At2g21720, ArgH (DUF639) in Arabidopsis thaliana

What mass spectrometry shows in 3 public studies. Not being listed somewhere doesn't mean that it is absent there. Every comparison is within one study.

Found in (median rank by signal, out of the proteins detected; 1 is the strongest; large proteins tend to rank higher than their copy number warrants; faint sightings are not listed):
- seed  rank 840 of 7800 (1 study)
- dry seed  rank 590 of 2800 (1 study)

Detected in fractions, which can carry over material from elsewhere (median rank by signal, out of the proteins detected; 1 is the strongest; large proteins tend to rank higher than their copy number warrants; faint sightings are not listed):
- seed, monosomes  rank 690 of 6300 (1 study)
- seed, polysomes  rank 800 of 5300 (1 study)

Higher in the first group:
- Cvi-0 vs Col-0, imbibed seeds, monosomal fraction, in seeds of Arabidopsis thaliana accession Cvi-0 vs seeds of Arabidopsis thaliana accession Col-0: 14× (n=3)
- Cvi-0 vs Col-0, imbibed seeds, polysomal fraction, in seeds of Arabidopsis thaliana accession Cvi-0 vs seeds of Arabidopsis thaliana accession Col-0: 6.6× (n=3)

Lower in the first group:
- imbibed (48 h) vs after-ripened seeds, monosomal fraction, in seeds of Arabidopsis thaliana accession Col-0: 18× (n=3)